Triethanolamine

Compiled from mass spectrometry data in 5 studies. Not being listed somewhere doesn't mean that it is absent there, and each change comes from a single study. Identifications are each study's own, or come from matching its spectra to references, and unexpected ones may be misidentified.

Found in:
HEK293 cells (Homo sapiens) [1 study]
HEK293T cells (Homo sapiens) [1 study]
cecum (Mus musculus with Escherichia coli) [1 study]
cecum (Mus musculus) [1 study]
cecal contents (Mus musculus) [1 study]
cecal contents (Mus musculus with Eggerthella lenta) [1 study]
large intestine contents (Mus musculus) [1 study]
large intestine contents (Mus musculus with Eggerthella lenta) [1 study]
small intestine contents (Mus musculus) [1 study]
small intestine contents (Mus musculus with Eggerthella lenta) [1 study]
heart (Mus musculus) [1 study]
liver (Mus musculus) [1 study]